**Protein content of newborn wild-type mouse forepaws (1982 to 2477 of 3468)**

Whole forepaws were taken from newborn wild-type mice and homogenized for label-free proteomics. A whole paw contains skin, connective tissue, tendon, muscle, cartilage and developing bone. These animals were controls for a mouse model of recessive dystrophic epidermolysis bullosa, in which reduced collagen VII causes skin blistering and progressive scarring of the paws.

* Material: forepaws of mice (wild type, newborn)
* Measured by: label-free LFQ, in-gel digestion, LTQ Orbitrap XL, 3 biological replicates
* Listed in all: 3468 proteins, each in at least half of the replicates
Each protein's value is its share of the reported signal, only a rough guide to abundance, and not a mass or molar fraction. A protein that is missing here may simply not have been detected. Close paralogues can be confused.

| rank | symbol | amount (ppm) |
| --- | --- | --- |
| 1982 | Man2c1 | 25 |
| 1983 | Pef1 | 25 |
| 1984 | Tmem33 | 25 |
| 1985 | Ubqln2 | 25 |
| 1986 | Bccip | 25 |
| 1987 | Serpinb8 | 25 |
| 1988 | Ncln | 25 |
| 1989 | Man2b1 | 25 |
| 1990 | Atp6v1d | 25 |
| 1991 | Asl | 25 |
| 1992 | Atg3 | 25 |
| 1993 | Ndufc2 | 25 |
| 1994 | Hebp1 | 25 |
| 1995 | Spcs1 | 25 |
| 1996 | Anapc5 | 25 |
| 1997 | Frem2 | 25 |
| 1998 | Lsm8 | 25 |
| 1999 | Rbm12 | 25 |
| 2000 | Tor1aip1 | 25 |
| 2001 | Syne2 | 25 |
| 2002 | Ptgr3 | 25 |
| 2003 | Ube3a | 25 |
| 2004 | Ndufb9 | 25 |
| 2005 | Sntb2 | 25 |
| 2006 | A2m | 25 |
| 2007 | Sf3a2 | 25 |
| 2008 | Cnpy4 | 25 |
| 2009 | Tom1 | 25 |
| 2010 | Naa10 | 25 |
| 2011 | Clns1a | 25 |
| 2012 | Sec63 | 25 |
| 2013 | Pbxip1 | 25 |
| 2014 | Lmf2 | 25 |
| 2015 | Prxl2a | 25 |
| 2016 | Kpna4 | 25 |
| 2017 | Mat2b | 25 |
| 2018 | Ryr1 | 25 |
| 2019 | Umps | 25 |
| 2020 | Rap1b | 25 |
| 2021 | Ndufa5 | 24 |
| 2022 | Ugt1a7/Ugt1a9/Ugt1a2 | 24 |
| 2023 | S100a13 | 24 |
| 2024 | Hspa12b | 24 |
| 2025 | Gsta1/Gsta2 | 24 |
| 2026 | Clpp | 24 |
| 2027 | Arpc5l | 24 |
| 2028 | Ndufs7 | 24 |
| 2029 | Abi1 | 24 |
| 2030 | F2 | 24 |
| 2031 | Lsm2 | 24 |
| 2032 | Tfam | 24 |
| 2033 | Rac2 | 24 |
| 2034 | Chmp5 | 24 |
| 2035 | Mycbp | 24 |
| 2036 | Fech | 24 |
| 2037 | Dnajb1 | 24 |
| 2038 | Lztfl1 | 24 |
| 2039 | Pcnp | 24 |
| 2040 | Rbp1 | 24 |
| 2041 | M6pr | 24 |
| 2042 | Lgalsl | 24 |
| 2043 | Stx8 | 24 |
| 2044 | Smarcd2 | 24 |
| 2045 | Cog7 | 23 |
| 2046 | Ptpn6 | 23 |
| 2047 | Pofut1 | 23 |
| 2048 | Mydgf | 23 |
| 2049 | Itpr3 | 23 |
| 2050 | Myadm | 23 |
| 2051 | P03987 | 23 |
| 2052 | Mical1 | 23 |
| 2053 | Eps8l1 | 23 |
| 2054 | Macf1 | 23 |
| 2055 | Eif2b2 | 23 |
| 2056 | Clip1 | 23 |
| 2057 | Eef1a2 | 23 |
| 2058 | Eef1e1 | 23 |
| 2059 | Apoh | 23 |
| 2060 | Sh3kbp1 | 23 |
| 2061 | Wasf2 | 23 |
| 2062 | Dusp3 | 23 |
| 2063 | Ddx50 | 23 |
| 2064 | Kpna3 | 23 |
| 2065 | Uchl5 | 23 |
| 2066 | Dcun1d1 | 23 |
| 2067 | Tnmd | 23 |
| 2068 | Atad3a | 23 |
| 2069 | Xdh | 23 |
| 2070 | Cops7b | 23 |
| 2071 | Smarcc1 | 23 |
| 2072 | Lsm5 | 23 |
| 2073 | Dclk1 | 23 |
| 2074 | Tfrc | 23 |
| 2075 | Csad | 23 |
| 2076 | Alg2 | 23 |
| 2077 | Pdlim2 | 23 |
| 2078 | Golga5 | 23 |
| 2079 | Eps15l1 | 23 |
| 2080 | Ndufb8 | 22 |
| 2081 | Sumf2 | 22 |
| 2082 | Tm9sf4 | 22 |
| 2083 | Ctps1 | 22 |
| 2084 | Pus7 | 22 |
| 2085 | Ubl4a | 22 |
| 2086 | Dctn3 | 22 |
| 2087 | Aqr | 22 |
| 2088 | Map2k2 | 22 |
| 2089 | Gls | 22 |
| 2090 | Snx9 | 22 |
| 2091 | Rsl1d1 | 22 |
| 2092 | Fundc2 | 22 |
| 2093 | Gmppa | 22 |
| 2094 | Asns | 22 |
| 2095 | Armc10 | 22 |
| 2096 | Prx | 22 |
| 2097 | Cbfb | 22 |
| 2098 | Ppp1r13l | 22 |
| 2099 | Inpp1 | 22 |
| 2100 | Apob | 22 |
| 2101 | Bpgm | 22 |
| 2102 | Pgm5 | 22 |
| 2103 | Smyd1 | 22 |
| 2104 | Baz1b | 22 |
| 2105 | Sts | 22 |
| 2106 | Lcn2 | 22 |
| 2107 | Elmo1 | 22 |
| 2108 | Rala | 22 |
| 2109 | Skic2 | 22 |
| 2110 | Bckdha | 22 |
| 2111 | Unc45a | 22 |
| 2112 | Mia3 | 22 |
| 2113 | Rnaset2 | 22 |
| 2114 | Atp5mk | 22 |
| 2115 | Lzic | 22 |
| 2116 | Ncstn | 22 |
| 2117 | Ier3ip1 | 22 |
| 2118 | Ppil1 | 22 |
| 2119 | Abcf2 | 22 |
| 2120 | Cnot9 | 22 |
| 2121 | Nxn | 22 |
| 2122 | Bpnt1 | 22 |
| 2123 | Hspa2 | 21 |
| 2124 | Ap3m1 | 21 |
| 2125 | Strn3 | 21 |
| 2126 | Itih5 | 21 |
| 2127 | Bcl2l13 | 21 |
| 2128 | Gpd1l | 21 |
| 2129 | Gc | 21 |
| 2130 | Git1 | 21 |
| 2131 | Zcchc8 | 21 |
| 2132 | Usp4 | 21 |
| 2133 | Ubr4 | 21 |
| 2134 | Myo1d | 21 |
| 2135 | Coro7 | 21 |
| 2136 | Diaph1 | 21 |
| 2137 | Spta1 | 21 |
| 2138 | Cd9 | 21 |
| 2139 | Rdh11 | 21 |
| 2140 | Ptges2 | 21 |
| 2141 | Vps25 | 21 |
| 2142 | Atp13a1 | 21 |
| 2143 | Spag9 | 21 |
| 2144 | Lamp1 | 21 |
| 2145 | Ablim1 | 21 |
| 2146 | Rab3d | 21 |
| 2147 | Prkar2b | 21 |
| 2148 | Aldh3a2 | 21 |
| 2149 | Mtor | 21 |
| 2150 | Ndufa3 | 21 |
| 2151 | Rpa2 | 21 |
| 2152 | Mybph | 21 |
| 2153 | Stat5a | 21 |
| 2154 | Sptb | 21 |
| 2155 | Eea1 | 21 |
| 2156 | Scyl1 | 21 |
| 2157 | Rdh12 | 21 |
| 2158 | Tmed4 | 21 |
| 2159 | Wdr5 | 21 |
| 2160 | Magt1 | 21 |
| 2161 | Wiz | 21 |
| 2162 | Nt5c3b | 20 |
| 2163 | Srpra | 20 |
| 2164 | Eml2 | 20 |
| 2165 | Mrpl12 | 20 |
| 2166 | Dtymk | 20 |
| 2167 | Src | 20 |
| 2168 | Gatad2b | 20 |
| 2169 | Polr2a | 20 |
| 2170 | Npc2 | 20 |
| 2171 | Rab31 | 20 |
| 2172 | Sgcd | 20 |
| 2173 | Tmx3 | 20 |
| 2174 | Lama3 | 20 |
| 2175 | Bag2 | 20 |
| 2176 | Rab25 | 20 |
| 2177 | Nfib | 20 |
| 2178 | Rbm8a | 20 |
| 2179 | Lyz2 | 20 |
| 2180 | Gng12 | 20 |
| 2181 | Dpp4 | 20 |
| 2182 | Ahsp | 20 |
| 2183 | Rad21 | 20 |
| 2184 | Klc1 | 20 |
| 2185 | Abi3bp | 20 |
| 2186 | Atp6v0d1 | 20 |
| 2187 | Stat5b | 20 |
| 2188 | Mfap2 | 20 |
| 2189 | Ctsk | 20 |
| 2190 | Tubg1/Tubg2 | 20 |
| 2191 | Mrpl10 | 20 |
| 2192 | Fetub | 20 |
| 2193 | Apip | 20 |
| 2194 | Mecr | 20 |
| 2195 | Thoc1 | 20 |
| 2196 | Emc2 | 19 |
| 2197 | Tm9sf2 | 19 |
| 2198 | Cpq | 19 |
| 2199 | Tmx4 | 19 |
| 2200 | Eef2k | 19 |
| 2201 | Sar1b | 19 |
| 2202 | Msrb3 | 19 |
| 2203 | Fhl3 | 19 |
| 2204 | Dock1 | 19 |
| 2205 | Faf2 | 19 |
| 2206 | Cirbp | 19 |
| 2207 | Srrm1 | 19 |
| 2208 | Pdlim7 | 19 |
| 2209 | Dnajc9 | 19 |
| 2210 | Jpt1 | 19 |
| 2211 | Glipr2 | 19 |
| 2212 | Jpt2 | 19 |
| 2213 | Meltf | 19 |
| 2214 | Luc7l3 | 19 |
| 2215 | Ndufb11 | 19 |
| 2216 | Lamtor3 | 19 |
| 2217 | Ctbp2 | 19 |
| 2218 | Gsta4 | 19 |
| 2219 | Mesd | 19 |
| 2220 | Adss1 | 19 |
| 2221 | Ppa2 | 19 |
| 2222 | Eny2 | 19 |
| 2223 | Pacsin2 | 19 |
| 2224 | Twf2 | 19 |
| 2225 | B2m | 19 |
| 2226 | Gar1 | 19 |
| 2227 | Nat10 | 19 |
| 2228 | Stx4 | 19 |
| 2229 | Tmem14c | 19 |
| 2230 | Prpf4 | 19 |
| 2231 | Rnps1 | 19 |
| 2232 | Sumo1 | 19 |
| 2233 | Arpin | 19 |
| 2234 | Cpsf7 | 19 |
| 2235 | Aacs | 18 |
| 2236 | Commd3 | 18 |
| 2237 | Ak4 | 18 |
| 2238 | Tmed7 | 18 |
| 2239 | Sorbs2 | 18 |
| 2240 | Xrcc5 | 18 |
| 2241 | Sec24a | 18 |
| 2242 | Sf3b4 | 18 |
| 2243 | Acy1 | 18 |
| 2244 | Ppfibp1 | 18 |
| 2245 | Gatm | 18 |
| 2246 | C1qtnf3 | 18 |
| 2247 | Rab27b | 18 |
| 2248 | Krt19 | 18 |
| 2249 | Dhx30 | 18 |
| 2250 | Impa2 | 18 |
| 2251 | Znf207 | 18 |
| 2252 | Ltbp4 | 18 |
| 2253 | Chmp3 | 18 |
| 2254 | Sdf2 | 18 |
| 2255 | Brd3 | 18 |
| 2256 | Ebp | 18 |
| 2257 | Atp1b1 | 18 |
| 2258 | Cyb5r1 | 18 |
| 2259 | Dsg3 | 18 |
| 2260 | Rab21 | 18 |
| 2261 | Igf2bp2 | 18 |
| 2262 | Acyp1 | 18 |
| 2263 | Inhca | 18 |
| 2264 | Dynll2 | 18 |
| 2265 | Aldoc | 18 |
| 2266 | Nup107 | 18 |
| 2267 | Vps45 | 18 |
| 2268 | Ctsl | 18 |
| 2269 | Xpot | 18 |
| 2270 | Ddx39a | 18 |
| 2271 | Trmt112 | 18 |
| 2272 | Adipoq | 18 |
| 2273 | Chordc1 | 18 |
| 2274 | Drap1 | 17 |
| 2275 | Hmox2 | 17 |
| 2276 | Elp2 | 17 |
| 2277 | Hdgfl3 | 17 |
| 2278 | Prkra | 17 |
| 2279 | Lypd3 | 17 |
| 2280 | Ap2s1 | 17 |
| 2281 | Gpt | 17 |
| 2282 | Cryz | 17 |
| 2283 | Igfbp7 | 17 |
| 2284 | Rock2 | 17 |
| 2285 | Naa25 | 17 |
| 2286 | Gsk3b | 17 |
| 2287 | Nolc1 | 17 |
| 2288 | Smchd1 | 17 |
| 2289 | Timm44 | 17 |
| 2290 | Scamp1 | 17 |
| 2291 | Tiprl | 17 |
| 2292 | Ik | 17 |
| 2293 | Czib | 17 |
| 2294 | Ccdc90b | 17 |
| 2295 | Ssbp1 | 17 |
| 2296 | Eci2 | 17 |
| 2297 | Krt75 | 17 |
| 2298 | Fmo1 | 17 |
| 2299 | Eml1 | 17 |
| 2300 | Samm50 | 17 |
| 2301 | Cdkn1c | 17 |
| 2302 | Mcts1/Mcts2 | 17 |
| 2303 | Dmd | 17 |
| 2304 | Stxbp3 | 17 |
| 2305 | Pld3 | 17 |
| 2306 | Ncoa5 | 17 |
| 2307 | Atp6v0a1 | 17 |
| 2308 | Tst | 17 |
| 2309 | Tubb3 | 17 |
| 2310 | Tmtc3 | 17 |
| 2311 | Nipsnap1 | 17 |
| 2312 | Ppih | 17 |
| 2313 | Gorasp2 | 17 |
| 2314 | Nrbp1 | 17 |
| 2315 | Flg2 | 17 |
| 2316 | Cox7a2l | 17 |
| 2317 | Hddc2 | 17 |
| 2318 | Pold1 | 17 |
| 2319 | Ndufab1 | 17 |
| 2320 | Degs1 | 17 |
| 2321 | Sel1l | 17 |
| 2322 | Kdm1a | 17 |
| 2323 | Nsdhl | 17 |
| 2324 | Abhd11 | 16 |
| 2325 | Obscn | 16 |
| 2326 | Bzw2 | 16 |
| 2327 | Polr2c | 16 |
| 2328 | Stt3b | 16 |
| 2329 | Tnfaip8 | 16 |
| 2330 | Gfus | 16 |
| 2331 | Prkag1 | 16 |
| 2332 | Acaca | 16 |
| 2333 | Snw1 | 16 |
| 2334 | Tfip11 | 16 |
| 2335 | Bola2 | 16 |
| 2336 | Gale | 16 |
| 2337 | Gosr2 | 16 |
| 2338 | Ppp6c | 16 |
| 2339 | Akt1 | 16 |
| 2340 | Aldh3a1 | 16 |
| 2341 | Pofut2 | 16 |
| 2342 | Fkbp14 | 16 |
| 2343 | S2bpcox16 | 16 |
| 2344 | Hgs | 16 |
| 2345 | Akr1b8 | 16 |
| 2346 | Pfn2 | 16 |
| 2347 | Rfc5 | 16 |
| 2348 | Ufd1 | 16 |
| 2349 | Nudcd2 | 16 |
| 2350 | Plbd2 | 16 |
| 2351 | Hpcal1 | 16 |
| 2352 | Lypd5 | 16 |
| 2353 | Nup35 | 16 |
| 2354 | Cst6 | 16 |
| 2355 | Kif13b | 16 |
| 2356 | Ube2h | 16 |
| 2357 | Nploc4 | 16 |
| 2358 | Vac14 | 16 |
| 2359 | Hspb8 | 16 |
| 2360 | Rab35 | 16 |
| 2361 | Nek7 | 16 |
| 2362 | Apoc3 | 16 |
| 2363 | Higd1a | 16 |
| 2364 | Hectd1 | 16 |
| 2365 | Fam98b | 16 |
| 2366 | Camk2g | 16 |
| 2367 | Capns2 | 16 |
| 2368 | Acot13 | 16 |
| 2369 | Rad50 | 16 |
| 2370 | Lig1 | 16 |
| 2371 | Nup62 | 16 |
| 2372 | Fbln7 | 16 |
| 2373 | Cuta | 16 |
| 2374 | Ublcp1 | 16 |
| 2375 | Acp6 | 16 |
| 2376 | Klhl40 | 16 |
| 2377 | Erc1 | 16 |
| 2378 | Cryl1 | 16 |
| 2379 | Prpsap1 | 16 |
| 2380 | Slc44a2 | 15 |
| 2381 | Isyna1 | 15 |
| 2382 | Praf2 | 15 |
| 2383 | Adnp | 15 |
| 2384 | Mb | 15 |
| 2385 | Pon2 | 15 |
| 2386 | Sirt2 | 15 |
| 2387 | Dnajc13 | 15 |
| 2388 | Glyr1 | 15 |
| 2389 | Uba5 | 15 |
| 2390 | Sympk | 15 |
| 2391 | Cluh | 15 |
| 2392 | Hip1r | 15 |
| 2393 | Prrx1 | 15 |
| 2394 | Mgst1 | 15 |
| 2395 | Cherp | 15 |
| 2396 | Atp6v1f | 15 |
| 2397 | Ociad1 | 15 |
| 2398 | Tmt1a | 15 |
| 2399 | Slk | 15 |
| 2400 | Ube2v1 | 15 |
| 2401 | Capn6 | 15 |
| 2402 | Myef2 | 15 |
| 2403 | Gpd2 | 15 |
| 2404 | Fabp3 | 15 |
| 2405 | Hhatl | 15 |
| 2406 | Ssc5d | 15 |
| 2407 | Krt73 | 15 |
| 2408 | Nt5c3a | 15 |
| 2409 | Gabpa | 15 |
| 2410 | Znf22 | 15 |
| 2411 | Egfr | 15 |
| 2412 | Chmp2a | 15 |
| 2413 | Flot1 | 15 |
| 2414 | Cd63 | 15 |
| 2415 | Serpine2 | 15 |
| 2416 | Ndufb7 | 15 |
| 2417 | Anapc2 | 15 |
| 2418 | Rpa3 | 15 |
| 2419 | Tradd | 15 |
| 2420 | Gatd1 | 15 |
| 2421 | Fndc3b | 15 |
| 2422 | Thoc2 | 15 |
| 2423 | Rpa1 | 15 |
| 2424 | Pgp | 15 |
| 2425 | Ube4a | 15 |
| 2426 | Cd34 | 15 |
| 2427 | Mccc1 | 15 |
| 2428 | Edf1 | 15 |
| 2429 | Pgm3 | 15 |
| 2430 | Pgam5 | 15 |
| 2431 | Vwa1 | 15 |
| 2432 | Aga | 15 |
| 2433 | Pfdn6 | 15 |
| 2434 | Krt76 | 15 |
| 2435 | Mgst3 | 14 |
| 2436 | Cdk5 | 14 |
| 2437 | Prg4 | 14 |
| 2438 | Ptk2 | 14 |
| 2439 | Cpsf3 | 14 |
| 2440 | Rab8b | 14 |
| 2441 | Exoc8 | 14 |
| 2442 | Strip1 | 14 |
| 2443 | Csk | 14 |
| 2444 | Dctn4 | 14 |
| 2445 | Gpc1 | 14 |
| 2446 | Cst3 | 14 |
| 2447 | Cyp51a1 | 14 |
| 2448 | Chmp1a | 14 |
| 2449 | Cwc15 | 14 |
| 2450 | Igf2 | 14 |
| 2451 | Sncg | 14 |
| 2452 | Cpsf2 | 14 |
| 2453 | Abhd12 | 14 |
| 2454 | Sec16a | 14 |
| 2455 | Nop2 | 14 |
| 2456 | Carhsp1 | 14 |
| 2457 | Ube4b | 14 |
| 2458 | Chp1 | 14 |
| 2459 | Epn1 | 14 |
| 2460 | Pigs | 14 |
| 2461 | Mms19 | 14 |
| 2462 | Sun1 | 14 |
| 2463 | Ptms | 14 |
| 2464 | Smpd4 | 14 |
| 2465 | Adss2 | 14 |
| 2466 | Vti1b | 14 |
| 2467 | Pxn | 14 |
| 2468 | Mvk | 14 |
| 2469 | Txn2 | 14 |
| 2470 | Lnpep | 14 |
| 2471 | Lig3 | 14 |
| 2472 | Vps26b | 14 |
| 2473 | Mecp2 | 14 |
| 2474 | Hagh | 14 |
| 2475 | Dag1 | 14 |
| 2476 | Vamp8 | 14 |
| 2477 | Hspb7 | 14 |